# Trimeric intracellular cation channel type A (tmem38a), Danio rerio [Q6P2T0]

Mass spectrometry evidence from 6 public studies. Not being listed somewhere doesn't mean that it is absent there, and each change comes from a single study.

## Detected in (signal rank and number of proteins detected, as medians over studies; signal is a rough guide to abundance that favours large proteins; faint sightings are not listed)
• larva: no. 640 of 3700 (2 studies, 510 to 770)
• embryo: no. 1100 of 7700 (1 study)
• larval trunk: no. 1900 of 5700 (1 study)
• ventricle: no. 2200 of 5000 (1 study)
• atrium: no. 3100 of 5300 (1 study)

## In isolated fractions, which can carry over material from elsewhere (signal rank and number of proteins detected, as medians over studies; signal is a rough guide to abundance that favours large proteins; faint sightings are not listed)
• skeletal muscle, mitochondria: no. 230 of 1100 (1 study)